12-Hydroxystearic acid

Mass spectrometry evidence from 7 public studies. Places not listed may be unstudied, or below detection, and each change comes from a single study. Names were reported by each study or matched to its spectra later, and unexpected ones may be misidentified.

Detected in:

blood serum (Homo sapiens): 3 studies
feces (Homo sapiens): 1 study
blood plasma (Homo sapiens): 1 study
fruit (Prunus armeniaca): 1 study

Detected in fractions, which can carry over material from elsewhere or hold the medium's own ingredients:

egg, polar extract (Apis mellifera): 1 study